SCO2275 Lipoprotein, Streptomyces coelicolor

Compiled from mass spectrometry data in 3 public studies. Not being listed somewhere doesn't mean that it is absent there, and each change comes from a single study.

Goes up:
- mycelium of Streptomyces coelicolor M1152 from batch fermentations | 65 h vs 33 h after inoculation (after vs before phosphate depletion) | 4.4× (n=3)

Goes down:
- Streptomyces coelicolor colonies grown on SFM agar | strain 2H1A vs wild type | 1.6× (n=3)
- Streptomyces coelicolor colonies grown on SFM agar | strain 2H1I vs wild type | 4.4× (n=3)
- Streptomyces coelicolor colonies grown on SFM agar | strain 8H1B vs wild type | 2.2× (n=3)
- Streptomyces coelicolor colonies grown on SFM agar | strain 9H1A vs wild type | 4.5× (n=3)
- Streptomyces coelicolor colonies grown on SFM agar | strain 9H1B vs wild type | 2.1× (n=3)
- 70S ribosome fractions from wild-type Streptomyces coelicolor A3(2) cells | tetracycline (0.25 µg/ml, 2 h) vs untreated, in wild type | 1.6× (n=4)